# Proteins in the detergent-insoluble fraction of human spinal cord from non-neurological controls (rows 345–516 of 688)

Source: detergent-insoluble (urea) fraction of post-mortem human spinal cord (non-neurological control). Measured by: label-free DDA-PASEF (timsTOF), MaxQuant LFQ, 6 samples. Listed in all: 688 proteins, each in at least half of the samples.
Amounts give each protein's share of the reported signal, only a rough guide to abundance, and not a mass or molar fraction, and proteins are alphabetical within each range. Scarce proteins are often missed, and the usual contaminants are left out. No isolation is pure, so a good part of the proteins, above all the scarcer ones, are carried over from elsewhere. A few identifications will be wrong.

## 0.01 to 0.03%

| symbol | protein id | protein | known location |
| --- | --- | --- | --- |
| A2M | P01023 | Alpha-2-macroglobulin | secreted |
| ABAT | P80404 | 4-aminobutyrate aminotransferase, mitochondrial | mitochondrion |
| ABR | Q12979 | Active breakpoint cluster region-related protein | cell projection and dendritic spine |
| ACAT1 | P24752 | Acetyl-CoA acetyltransferase, mitochondrial | mitochondrion |
| ACTN1 | P12814 | Alpha-actinin-1 | cytoplasm and cytoskeleton |
| ACTN4 | O43707 | Alpha-actinin-4 | nucleus and cytoplasm |
| ACTR2 | P61160 | Actin-related protein 2 | cytoplasm and cytoskeleton |
| ADD1 | P35611 | Alpha-adducin | cytoplasm and cytoskeleton |
| ADD3 | Q9UEY8 | Gamma-adducin | cytoplasm and cytoskeleton |
| AGL | P35573 | Glycogen debranching enzyme | cytoplasm |
| AHCY | P23526 | Adenosylhomocysteinase | cytoplasm and melanosome |
| AHCYL1 | O43865 | S-adenosylhomocysteine hydrolase-like protein 1 | endoplasmic reticulum and cytoplasm |
| AKR1A1 | P14550 | Aldo-keto reductase family 1 member A1 | cytoplasm and cytosol |
| ALDH1L1 | O75891 | Cytosolic 10-formyltetrahydrofolate dehydrogenase | cytoplasm and cytosol |
| ALDH4A1 | P30038 | Delta-1-pyrroline-5-carboxylate dehydrogenase, mitochondrial | mitochondrion |
| ANLN | Q9NQW6 | Anillin | nucleus and cytoplasm |
| APCS | P02743 | Serum amyloid P-component | secreted |
| ARL8B | Q9NVJ2 | ADP-ribosylation factor-like protein 8B | late endosome membrane and lysosome |
| ARPC4 | P59998 | Actin-related protein 2/3 complex subunit 4 | cytoplasm and cytoskeleton |
| ATIC | P31939 | Bifunctional purine biosynthesis protein ATIC | cytoplasm and cytosol |
| ATP5PB | P24539 | ATP synthase peripheral stalk subunit b, mitochondrial | mitochondrion |
| ATP5PD | O75947 | ATP synthase peripheral stalk subunit d, mitochondrial | mitochondrion |
| ATP6V1B2 | P21281 | V-type proton ATPase subunit B, brain isoform | apical cell membrane and melanosome |
| BIN1 | O00499 | Myc box-dependent-interacting protein 1 | nucleus and cytoplasm |
| BLVRB | P30043 | Flavin reductase (NADPH) | cytoplasm |
| CA2 | P00918 | Carbonic anhydrase 2 | cytoplasm and cell membrane |
| CADM3 | Q8N126 | Cell adhesion molecule 3 | cell membrane and cell junction |
| CANX | P27824 | Calnexin | endoplasmic reticulum and mitochondrion |
| CAPZA2 | P47755 | F-actin-capping protein subunit alpha-2 |  |
| CARNS1 | A5YM72 | Carnosine synthase 1 |  |
| CCT4 | P50991 | T-complex protein 1 subunit delta | cytoplasm and melanosome |
| CCT6A | P40227 | T-complex protein 1 subunit zeta | cytoplasm |
| CCT7 | Q99832 | T-complex protein 1 subunit eta | cytoplasm |
| CCT8 | P50990 | T-complex protein 1 subunit theta | cytoplasm and cytoskeleton |
| CDK18 | Q07002 | Cyclin-dependent kinase 18 |  |
| CFL2 | Q9Y281 | Cofilin-2 | nucleus and cytoplasm |
| CLIC4 | Q9Y696 | Chloride intracellular channel protein 4 | cytoplasm and cytoskeleton |
| CNTNAP1 | P78357 | Contactin-associated protein 1 | membrane and cell junction |
| COL12A1 | Q99715 | Collagen alpha-1(XII) chain | secreted and extracellular space |
| COX4I1 | P13073 | Cytochrome c oxidase subunit 4 isoform 1, mitochondrial | mitochondrion |
| COX6B1 | P14854 | Cytochrome c oxidase subunit 6B1 | mitochondrion |
| CPNE6 | O95741 | Copine-6 | cytoplasm and cell membrane |
| CRMP1 | Q14194 | Dihydropyrimidinase-related protein 1 | cytoplasm and cytoskeleton |
| CS | O75390 | Citrate synthase, mitochondrial | mitochondrion |
| CTNNB1 | P35222 | Catenin beta-1 | cytoplasm and nucleus |
| CTSD | P07339 | Cathepsin D | lysosome and melanosome |
| CYB5R3 | P00387 | NADH-cytochrome b5 reductase 3 | endoplasmic reticulum and mitochondrion |
| DAAM2 | Q86T65 | Disheveled-associated activator of morphogenesis 2 |  |
| DCLK1 | O15075 | Serine/threonine-protein kinase DCLK1 |  |
| DDAH2 | O95865 | Putative hydrolase DDAH2 | cytoplasm and mitochondrion |
| DDX3X | O00571 | ATP-dependent RNA helicase DDX3X | cell membrane and nucleus |
| DLAT | P10515 | Dihydrolipoyllysine-residue acetyltransferase component of pyruvate dehydrogenase complex, mitochondrial | mitochondrion |
| DNAJB2 | P25686 | DnaJ homolog subfamily B member 2 | cytoplasm and nucleus |
| DPT | Q07507 | Dermatopontin | secreted and extracellular space |
| DYNC1LI2 | O43237 | Cytoplasmic dynein 1 light intermediate chain 2 | cytoplasm and cytoskeleton |
| ECHS1 | P30084 | Enoyl-CoA hydratase, mitochondrial | mitochondrion |
| EEF1G | P26641 | Elongation factor 1-gamma |  |
| EEF2 | P13639 | Elongation factor 2 | cytoplasm and nucleus |
| EHD3 | Q9NZN3 | EH domain-containing protein 3 | recycling endosome membrane and cell membrane |
| ESD | P10768 | S-formylglutathione hydrolase | cytoplasm and cytoplasmic vesicle |
| ESYT1 | Q9BSJ8 | Extended synaptotagmin-1 | endoplasmic reticulum and cell membrane |
| FABP3 | P05413 | Fatty acid-binding protein, heart | cytoplasm |
| FGA | P02671 | Fibrinogen alpha chain | secreted |
| FLNB | O75369 | Filamin-B | cytoplasm and cell cortex |
| GATD3 | P0DPI2 | Glutamine amidotransferase-like class 1 domain-containing protein 3, mitochondrial | mitochondrion |
| GJA1 | P17302 | Gap junction alpha-1 protein | cell membrane and cell junction |
| GNAZ | P19086 | Guanine nucleotide-binding protein G(z) subunit alpha | membrane |
| GNG12 | Q9UBI6 | Guanine nucleotide-binding protein G(I)/G(S)/G(O) subunit gamma-12 | cell membrane |
| GNG7 | O60262 | Guanine nucleotide-binding protein G(I)/G(S)/G(O) subunit gamma-7 | cell membrane |
| GUK1 | Q16774 | Guanylate kinase | photoreceptor inner segment and cytoplasm |
| H1-4 | P10412 | Histone H1.4 | nucleus and chromosome |
| H2BC13/H2BC14/H2BC15/… | Q99880 | Histone H2B type 1-L | nucleus and chromosome |
| HK1 | P19367 | Hexokinase-1 | mitochondrion and cytoplasm |
| HNRNPA1/HNRNPA1L2 | P09651 | Heterogeneous nuclear ribonucleoprotein A1 | nucleus and cytoplasm |
| HNRNPA3 | P51991 | Heterogeneous nuclear ribonucleoprotein A3 | nucleus |
| HNRNPH3 | P31942 | Heterogeneous nuclear ribonucleoprotein H3 | nucleus |
| HNRNPK | P61978 | Heterogeneous nuclear ribonucleoprotein K | cytoplasm and nucleus |
| HP | P00738 | Haptoglobin | secreted |
| HSP90B1 | P14625 | Endoplasmin | endoplasmic reticulum and sarcoplasmic reticulum lumen |
| HSPE1 | P61604 | 10 kDa heat shock protein, mitochondrial | mitochondrion |
| HSPH1 | Q92598 | Heat shock protein 105 kDa | cytoplasm |
| IDH3G | P51553 | Isocitrate dehydrogenase [NAD] subunit gamma, mitochondrial | mitochondrion |
| IGHA1 | P01876 | Immunoglobulin heavy constant alpha 1 | secreted and cell membrane |
| IMMT | Q16891 | MICOS complex subunit MIC60 | mitochondrion |
| INF2 | Q27J81 | Inverted formin-2 | cytoplasm and perinuclear region |
| KIF5B | P33176 | Kinesin-1 heavy chain | cytoplasm and cytoskeleton |
| KPNB1 | Q14974 | Importin subunit beta-1 | cytoplasm and nucleus |
| LAMA1 | P25391 | Laminin subunit alpha-1 | secreted and extracellular space |
| LSAMP | Q13449 | Limbic system-associated membrane protein | cell membrane |
| MAP1A | P78559 | Microtubule-associated protein 1A | cytoplasm and cytoskeleton |
| MCCC1 | Q96RQ3 | Methylcrotonoyl-CoA carboxylase subunit alpha, mitochondrial | mitochondrion |
| MCCC2 | Q9HCC0 | Methylcrotonoyl-CoA carboxylase beta chain, mitochondrial | mitochondrion |
| MGST3 | O14880 | Glutathione S-transferase 3, mitochondrial | mitochondrion |
| MTHFD1 | P11586 | C-1-tetrahydrofolate synthase, cytoplasmic | cytoplasm |
| MYH10 | P35580 | Myosin-10 | cell projection and lamellipodium |
| MYH14 | Q7Z406 | Myosin-14 |  |
| MYO5A | Q9Y4I1 | Unconventional myosin-Va |  |
| NAMPT | P43490 | Nicotinamide phosphoribosyltransferase | nucleus and cytoplasm |
| NDUFA4 | O00483 | Cytochrome c oxidase subunit NDUFA4 | mitochondrion |
| NDUFS2 | O75306 | NADH dehydrogenase [ubiquinone] iron-sulfur protein 2, mitochondrial | mitochondrion |
| NDUFS3 | O75489 | NADH dehydrogenase [ubiquinone] iron-sulfur protein 3, mitochondrial | mitochondrion |
| NDUFS7 | O75251 | NADH dehydrogenase [ubiquinone] iron-sulfur protein 7, mitochondrial | mitochondrion |
| NDUFS8 | O00217 | NADH dehydrogenase [ubiquinone] iron-sulfur protein 8, mitochondrial | mitochondrion |
| NDUFV2 | P19404 | NADH dehydrogenase [ubiquinone] flavoprotein 2, mitochondrial | mitochondrion |
| NFASC | O94856 | Neurofascin | cell membrane and cell junction |
| NME1 | P15531 | Nucleoside diphosphate kinase A | cytoplasm and nucleus |
| NTM | Q9P121 | Neurotrimin | cell membrane |
| OGDHL | Q9ULD0 | 2-oxoglutarate dehydrogenase-like, mitochondrial | mitochondrion |
| OGN | P20774 | Mimecan | secreted and extracellular space |
| OXCT1 | P55809 | Succinyl-CoA:3-ketoacid coenzyme A transferase 1, mitochondrial | mitochondrion |
| PAICS | P22234 | Bifunctional phosphoribosylaminoimidazole carboxylase/phosphoribosylaminoimidazole succinocarboxamide synthetase |  |
| PALM | O75781 | Paralemmin-1 | cell membrane and cell projection |
| PCMT1 | P22061 | Protein-L-isoaspartate(D-aspartate) O-methyltransferase | cytoplasm and cytosol |
| PDCD6IP | Q8WUM4 | Programmed cell death 6-interacting protein | cytoplasm and cytosol |
| PDIA3 | P30101 | Protein disulfide-isomerase A3 | endoplasmic reticulum and melanosome |
| PDXK | O00764 | Pyridoxal kinase | cytoplasm and cytosol |
| PGD | P52209 | 6-phosphogluconate dehydrogenase, decarboxylating | cytoplasm |
| PGM1 | P36871 | Phosphoglucomutase-1 | cytoplasm |
| PHB1 | P35232 | Prohibitin 1 | mitochondrion and nucleus |
| PIN1 | Q13526 | Peptidyl-prolyl cis-trans isomerase NIMA-interacting 1 | nucleus and cytoplasm |
| PLCD1 | P51178 | 1-phosphatidylinositol 4,5-bisphosphate phosphodiesterase delta-1 |  |
| PLEKHB1 | Q9UF11 | Pleckstrin homology domain-containing family B member 1 | membrane and cytoplasm |
| PPP1CB | P62140 | Serine/threonine-protein phosphatase PP1-beta catalytic subunit | cytoplasm and nucleus |
| PRDX2 | P32119 | Peroxiredoxin-2 | cytoplasm |
| PRDX3 | P30048 | Thioredoxin-dependent peroxide reductase, mitochondrial | mitochondrion and cytoplasm |
| PRDX5 | P30044 | Peroxiredoxin-5, mitochondrial | mitochondrion and cytoplasm |
| PSAP | P07602 | Prosaposin | lysosome and secreted |
| PTPA | Q15257 | Serine/threonine-protein phosphatase 2A activator | cytoplasm and nucleus |
| PURA | Q00577 | Transcriptional activator protein Pur-alpha | nucleus |
| RAB10 | P61026 | Ras-related protein Rab-10 | cytoplasmic vesicle membrane and Golgi |
| RAB11B/RAB11A | Q15907 | Ras-related protein Rab-11B | recycling endosome membrane and cytoplasmic vesicle |
| RAB14 | P61106 | Ras-related protein Rab-14 | recycling endosome and early endosome membrane |
| RAB18 | Q9NP72 | Ras-related protein Rab-18 | endoplasmic reticulum and Golgi |
| RAB2A | P61019 | Ras-related protein Rab-2A | endoplasmic reticulum and melanosome |
| RAB3A | P20336 | Ras-related protein Rab-3A | cytoplasm and cytosol |
| RAB5C | P51148 | Ras-related protein Rab-5C | cell membrane and early endosome membrane |
| RAP1A | P62834 | Ras-related protein Rap-1A | cell membrane and cytoplasm |
| RAP1GDS1 | P52306 | Rap1 GTPase-GDP dissociation stimulator 1 | cytoplasm and cytosol |
| RPL4 | P36578 | Large ribosomal subunit protein uL4 | cytoplasm |
| RPL7A | P62424 | Large ribosomal subunit protein eL8 | cytoplasm |
| RPLP0/RPLP0P6 | P05388 | Large ribosomal subunit protein uL10 | nucleus and cytoplasm |
| SARS1 | P49591 | Serine--tRNA ligase, cytoplasmic | cytoplasm and nucleus |
| SDHA | P31040 | Succinate dehydrogenase [ubiquinone] flavoprotein subunit, mitochondrial | mitochondrion |
| SELENBP1 | Q13228 | Methanethiol oxidase | nucleus and cytoplasm |
| SEPTIN9 | Q9UHD8 | Septin-9 | cytoplasm and cytoskeleton |
| SERPINB6 | P35237 | Serpin B6 | cytoplasm |
| SH3GL2 | Q99962 | Endophilin-A1 | cytoplasm and membrane |
| SLC25A11 | Q02978 | Mitochondrial 2-oxoglutarate/malate carrier protein | mitochondrion |
| SLC44A1 | Q8WWI5 | Choline transporter-like protein 1 | cell membrane and mitochondrion |
| SNCG | O76070 | Gamma-synuclein | cytoplasm and perinuclear region |
| SNX1 | Q13596 | Sorting nexin-1 | endosome membrane and Golgi |
| SOD2 | P04179 | Superoxide dismutase [Mn], mitochondrial | mitochondrion |
| SORD | Q00796 | Sorbitol dehydrogenase | mitochondrion and cell projection |
| SRCIN1 | Q9C0H9 | SRC kinase signaling inhibitor 1 | cytoplasm and cytoskeleton |
| STAT3 | P40763 | Signal transducer and activator of transcription 3 | cytoplasm and nucleus |
| STIP1 | P31948 | Stress-induced-phosphoprotein 1 | cytoplasm and nucleus |
| STK39 | Q9UEW8 | STE20/SPS1-related proline-alanine-rich protein kinase | cytoplasm and nucleus |
| SUCLG2 | Q96I99 | Succinate--CoA ligase [GDP-forming] subunit beta, mitochondrial | mitochondrion |
| TBCB | Q99426 | Tubulin-folding cofactor B | cytoplasm and cytoskeleton |
| TGM2 | P21980 | Protein-glutamine gamma-glutamyltransferase 2 | cytoplasm and cytosol |
| THNSL1 | Q8IYQ7 | Threonine synthase-like 1 |  |
| TJP1 | Q07157 | Tight junction protein 1 | cell membrane and cell junction |
| TJP2 | Q9UDY2 | Tight junction protein 2 | cell junction and adherens junction |
| TLN2 | Q9Y4G6 | Talin-2 | cytoplasm and cell junction |
| TMT1A | Q9H8H3 | Thiol S-methyltransferase TMT1A | lipid droplet and endoplasmic reticulum |
| TNS1 | Q9HBL0 | Tensin-1 | cell surface and cell junction |
| TPM3 | P06753 | Tropomyosin alpha-3 chain | cytoplasm and cytoskeleton |
| TRIM2 | Q9C040 | Tripartite motif-containing protein 2 | cytoplasm |
| VPS35 | Q96QK1 | Vacuolar protein sorting-associated protein 35 | cytoplasm and membrane |
| VPS4A | Q9UN37 | Vacuolar protein sorting-associated protein 4A | late endosome membrane and midbody |
| YWHAH | Q04917 | 14-3-3 protein eta |  |

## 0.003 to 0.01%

| gene | protein id | description | known location |
| --- | --- | --- | --- |
| DCTN2 | Q13561 | Dynactin subunit 2 | cytoplasm and cytoskeleton |